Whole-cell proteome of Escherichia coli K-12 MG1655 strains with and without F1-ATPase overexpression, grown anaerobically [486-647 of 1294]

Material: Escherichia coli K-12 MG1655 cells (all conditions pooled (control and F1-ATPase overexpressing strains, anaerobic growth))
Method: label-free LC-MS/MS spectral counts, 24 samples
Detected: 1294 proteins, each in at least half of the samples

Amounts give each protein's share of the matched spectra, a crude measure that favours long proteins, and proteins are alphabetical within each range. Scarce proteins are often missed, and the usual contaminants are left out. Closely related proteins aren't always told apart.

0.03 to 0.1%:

| Gene | Accession | Name |
| --- | --- | --- |
| accA | P0ABD5 | Acetyl-coenzyme A carboxylase carboxyl transferase subunit alpha |
| allR | P0ACN4 | HTH-type transcriptional repressor AllR |
| argS | P11875 | Arginine--tRNA ligase |
| atpC | P0A6E6 | ATP synthase epsilon chain |
| bglX | P33363 | Periplasmic beta-glucosidase |
| btuB | P06129 | Vitamin B12 transporter BtuB |
| cdd | P0ABF6 | Cytidine deaminase |
| cfa | P0A9H7 | Cyclopropane-fatty-acyl-phospholipid synthase |
| cydA | P0ABJ9 | Cytochrome bd-I ubiquinol oxidase subunit 1 |
| cysQ | P22255 | 3'(2'),5'-bisphosphate nucleotidase CysQ |
| cysS | P21888 | Cysteine--tRNA ligase |
| dcd | P28248 | dCTP deaminase |
| dcyD | P76316 | D-cysteine desulfhydrase |
| dhaK | P76015 | PEP-dependent dihydroxyacetone kinase, dihydroxyacetone-binding subunit DhaK |
| dnaN | P0A988 | Beta sliding clamp |
| dppD | P0AAG0 | Dipeptide transport ATP-binding protein DppD |
| elbB | P0ABU5 | Glyoxalase ElbB |
| emrA | P27303 | Multidrug export protein EmrA |
| engB | P0A6P7 | Probable GTP-binding protein EngB |
| fabF | P0AAI5 | 3-oxoacyl-[acyl-carrier-protein] synthase 2 |
| fabZ | P0A6Q6 | 3-hydroxyacyl-[acyl-carrier-protein] dehydratase FabZ |
| fdhE | P13024 | Protein FdhE |
| fdx | P0A9R4 | 2Fe-2S ferredoxin |
| ffh | P0AGD7 | Signal recognition particle protein |
| flu | P39180 | Antigen 43 |
| frsA | P04335 | Esterase FrsA |
| fruA | P20966 | PTS system fructose-specific EIIB'BC component |
| fruB | P69811 | Multiphosphoryl transfer protein |
| ftsA | P0ABH0 | Cell division protein FtsA |
| ftsN | P29131 | Cell division protein FtsN |
| gabD | P25526 | Succinate-semialdehyde dehydrogenase [NADP(+)] GabD |
| gabT | P22256 | 4-aminobutyrate aminotransferase GabT |
| gatB | P37188 | PTS system galactitol-specific EIIB component |
| gatD | P0A9S3 | Galactitol 1-phosphate 5-dehydrogenase |
| glgB | P07762 | 1,4-alpha-glucan branching enzyme GlgB |
| glgC | P0A6V1 | Glucose-1-phosphate adenylyltransferase |
| glnB | P0A9Z1 | Nitrogen regulatory protein P-II 1 |
| glnQ | P10346 | Glutamine transport ATP-binding protein GlnQ |
| glpX | P0A9C9 | Fructose-1,6-bisphosphatase 1 class 2 |
| gltI | P37902 | Glutamate/aspartate import solute-binding protein |
| gmk | P60546 | Guanylate kinase |
| gor | P06715 | Glutathione reductase |
| gshA | P0A6W9 | Glutamate--cysteine ligase |
| gshB | P04425 | Glutathione synthetase |
| guaC | P60560 | GMP reductase |
| hchA | P31658 | Protein/nucleic acid deglycase 1 |
| hcxB | P30178 | Hydroxycarboxylate dehydrogenase B |
| hfq | P0A6X3 | RNA-binding protein Hfq |
| hisF | P60664 | Imidazole glycerol phosphate synthase subunit HisF |
| hisH | P60595 | Imidazole glycerol phosphate synthase subunit HisH |
| hsdR | P08956 | Type I restriction enzyme EcoKI endonuclease subunit |
| hycB | P0AAK1 | Formate hydrogenlyase subunit 2 |
| ibpA | P0C054 | Small heat shock protein IbpA |
| ilvB | P08142 | Acetolactate synthase isozyme 1 large subunit |
| ispH | P62623 | 4-hydroxy-3-methylbut-2-enyl diphosphate reductase |
| kdgR | P76268 | HTH-type transcriptional regulator KdgR |
| lepB | P00803 | Signal peptidase I |
| livF | P22731 | High-affinity branched-chain amino acid transport ATP-binding protein LivF |
| lptE | P0ADC1 | LPS-assembly lipoprotein LptE |
| maeA | P26616 | NAD-dependent malic enzyme |
| malP | P00490 | Maltodextrin phosphorylase |
| manA | P00946 | Mannose-6-phosphate isomerase |
| mdaB | P0AEY5 | NADPH:quinone oxidoreductase MdaB |
| menB | P0ABU0 | 1,4-dihydroxy-2-naphthoyl-CoA synthase |
| metF | P0AEZ1 | 5,10-methylenetetrahydrofolate reductase |
| minC | P18196 | Septum site-determining protein MinC |
| mlaC | P0ADV7 | Intermembrane phospholipid transport system binding protein MlaC |
| mnmA | P25745 | tRNA-specific 2-thiouridylase MnmA |
| mpl | P37773 | UDP-N-acetylmuramate--L-alanyl-gamma-D-glutamyl-meso-2,6-diaminoheptandioate ligase |
| mrp | P0AF08 | Iron-sulfur cluster carrier protein |
| msrA | P0A744 | Peptide methionine sulfoxide reductase MsrA |
| murA | P0A749 | UDP-N-acetylglucosamine 1-carboxyvinyltransferase |
| murC | P17952 | UDP-N-acetylmuramate--L-alanine ligase |
| murE | P22188 | UDP-N-acetylmuramoyl-L-alanyl-D-glutamate--2,6-diaminopimelate ligase |
| nadB | P10902 | L-aspartate oxidase |
| nagD | P0AF24 | Ribonucleotide monophosphatase NagD |
| nfsA | P17117 | Oxygen-insensitive NADPH nitroreductase |
| nrdR | P0A8D0 | Transcriptional repressor NrdR |
| nuoF | P31979 | NADH-quinone oxidoreductase subunit F |
| nuoI | P0AFD6 | NADH-quinone oxidoreductase subunit I |
| panB | P31057 | 3-methyl-2-oxobutanoate hydroxymethyltransferase |
| pdxH | P0AFI7 | Pyridoxine/pyridoxamine 5'-phosphate oxidase |
| pheA | P0A9J8 | Bifunctional chorismate mutase/prephenate dehydratase |
| pncB | P18133 | Nicotinate phosphoribosyltransferase |
| potA | P69874 | Spermidine/putrescine import ATP-binding protein PotA |
| potD | P0AFK9 | Spermidine/putrescine-binding periplasmic protein |
| ppa | P0A7A9 | Inorganic pyrophosphatase |
| prfC | P0A7I4 | Peptide chain release factor RF3 |
| proP | P0C0L7 | Proline/betaine transporter |
| pstS | P0AG82 | Phosphate-binding protein PstS |
| pxpC | P75745 | 5-oxoprolinase subunit C |
| pyrH | P0A7E9 | Uridylate kinase |
| rapA | P60240 | RNA polymerase-associated protein RapA |
| rcsD | P39838 | Phosphotransferase RcsD |
| rdgB | P52061 | dITP/XTP pyrophosphatase |
| rfbB | P37759 | dTDP-glucose 4,6-dehydratase 1 |
| rfbD | P37760 | dTDP-4-dehydrorhamnose reductase |
| ribB | P0A7J0 | 3,4-dihydroxy-2-butanone 4-phosphate synthase |
| ribE | P61714 | 6,7-dimethyl-8-ribityllumazine synthase |
| ribF | P0AG40 | Bifunctional riboflavin kinase/FMN adenylyltransferase |
| rimM | P0A7X6 | Ribosome maturation factor RimM |
| rlpA | P10100 | Endolytic peptidoglycan transglycosylase RlpA |
| rng | P0A9J0 | Ribonuclease G |
| rnr | P21499 | Ribonuclease R |
| rpe | P0AG07 | Ribulose-phosphate 3-epimerase |
| rplP | P0ADY7 | Large ribosomal subunit protein uL16 |
| rpmG | P0A7N9 | Large ribosomal subunit protein bL33 |
| rpoD | P00579 | RNA polymerase sigma factor RpoD |
| rpsT | P0A7U7 | Small ribosomal subunit protein bS20 |
| rsmC | P39406 | Ribosomal RNA small subunit methyltransferase C |
| selB | P14081 | Selenocysteine-specific elongation factor |
| solA | P40874 | N-methyl-L-tryptophan oxidase |
| speB | P60651 | Agmatinase |
| speE | P09158 | Polyamine aminopropyltransferase |
| speG | P0A951 | Spermidine N(1)-acetyltransferase |
| srmB | P21507 | ATP-dependent RNA helicase SrmB |
| sspA | P0ACA3 | Stringent starvation protein A |
| sucB | P0AFG6 | Dihydrolipoyllysine-residue succinyltransferase component of 2-oxoglutarate dehydrogenase complex |
| sucD | P0AGE9 | Succinate--CoA ligase [ADP-forming] subunit alpha |
| surA | P0ABZ6 | Chaperone SurA |
| tcyP | P77529 | L-cystine transporter TcyP |
| thiB | P31550 | Thiamine-binding periplasmic protein |
| thiF | P30138 | Sulfur carrier protein ThiS adenylyltransferase |
| thiG | P30139 | Thiazole synthase |
| thrB | P00547 | Homoserine kinase |
| tktB | P33570 | Transketolase 2 |
| tldD | P0AGG8 | Metalloprotease TldD |
| trpE | P00895 | Anthranilate synthase component 1 |
| trpS | P00954 | Tryptophan--tRNA ligase |
| uspE | P0AAC0 | Universal stress protein E |
| uspF | P37903 | Universal stress protein F |
| xseB | P0A8G9 | Exodeoxyribonuclease 7 small subunit |
| yahO | P75694 | Uncharacterized protein YahO |
| yajO | P77735 | 1-deoxyxylulose-5-phosphate synthase YajO |
| ybaY | P77717 | Uncharacterized lipoprotein YbaY |
| ybeZ | P0A9K3 | PhoH-like protein |
| ybhG | P75777 | UPF0194 membrane protein YbhG |
| ybjP | P75818 | Uncharacterized lipoprotein YbjP |
| ycbX | P75863 | Uncharacterized protein YcbX |
| ycdX | P75914 | Probable phosphatase YcdX |
| ydhQ | P77552 | Protein YdhQ |
| ydhR | P0ACX3 | Putative monooxygenase YdhR |
| ydjY | P76220 | Uncharacterized protein YdjY |
| yebC | P0A8A0 | Probable transcriptional regulatory protein YebC |
| yedD | P31063 | Uncharacterized lipoprotein YedD |
| yeeN | P0A8A2 | Probable transcriptional regulatory protein YeeN |
| yeiP | P0A6N8 | Elongation factor P-like protein |
| ygaM | P0ADQ7 | Uncharacterized protein YgaM |
| yggX | P0A8P3 | Probable Fe(2+)-trafficking protein |
| ygiB | P0ADT2 | UPF0441 protein YgiB |
| ygiM | P0ADT8 | Uncharacterized protein YgiM |
| ygiW | P0ADU5 | Protein YgiW |
| yhbO | P45470 | Protein/nucleic acid deglycase 2 |
| yhhX | P46853 | Uncharacterized oxidoreductase YhhX |
| yhiI | P37626 | Uncharacterized protein YhiI |
| yicH | P31433 | AsmA family protein YicH |
| yncE | P76116 | Uncharacterized protein YncE |
| ynhG | P76193 | Probable L,D-transpeptidase YnhG |
| ypfJ | P64429 | Uncharacterized protein YpfJ |
| yqfB | P67603 | N(4)-acetylcytidine amidohydrolase |
| yrdA | P0A9W9 | Protein YrdA |
| zipA | P77173 | Cell division protein ZipA |